Mus musculus Pcdha7 (Protocadherin alpha-7) [Q91Y13]

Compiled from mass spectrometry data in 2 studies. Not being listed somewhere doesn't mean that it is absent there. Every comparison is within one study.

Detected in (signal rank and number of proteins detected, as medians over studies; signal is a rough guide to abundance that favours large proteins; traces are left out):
* striatum — no. 2900 of 4500 (1 study)

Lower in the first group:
* oxaliplatin (50 uM, 48 h) vs vehicle — cultured dorsal root ganglion explants of adult wild-type mice — 2x (n=4)
* oxaliplatin (25 uM, 48 h) vs vehicle — cultured dorsal root ganglion explants of adult wild-type mice — 1.6x (n=4)